## Sus scrofa XP_005660840.2, heterogeneous nuclear ribonucleoprotein U-like protein 2

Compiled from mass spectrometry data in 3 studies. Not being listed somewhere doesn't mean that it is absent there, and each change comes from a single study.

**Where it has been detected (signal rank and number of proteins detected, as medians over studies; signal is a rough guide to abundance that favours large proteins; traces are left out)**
muscle satellite cells  no. 690 of 2700 (1 study)
heart  no. 770 of 1700 (1 study)
skeletal muscle  no. 1300 of 2100 (1 study)